## torA, Trimethylamine-N-oxide reductase 1 in Escherichia coli [P33225]

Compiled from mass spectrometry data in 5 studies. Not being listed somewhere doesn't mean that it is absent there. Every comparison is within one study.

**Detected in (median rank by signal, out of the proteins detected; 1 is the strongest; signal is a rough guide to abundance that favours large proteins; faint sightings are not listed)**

biofilm  no. 410 of 1800 (1 study)
cultured cells (Escherichia coli with Escherichia phage hildybeyeler)  no. 1500 of 2400 (1 study)
biofilm (Proteus mirabilis with Escherichia coli with Enterococcus faecalis)  no. 2600 of 5700 (1 study)
biofilm (Proteus mirabilis with Escherichia coli)  no. 3000 of 5300 (1 study)

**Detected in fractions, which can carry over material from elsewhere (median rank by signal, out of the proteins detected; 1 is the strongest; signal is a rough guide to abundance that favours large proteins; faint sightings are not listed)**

cultured cells, insoluble fraction  no. 510 of 2100 (1 study)

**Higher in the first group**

hfq deletion vs wild type — Escherichia coli K-12 MG1655 cells grown in Gutnick minimal medium and nitrogen-starved for 24 h — 1.4× (n=3)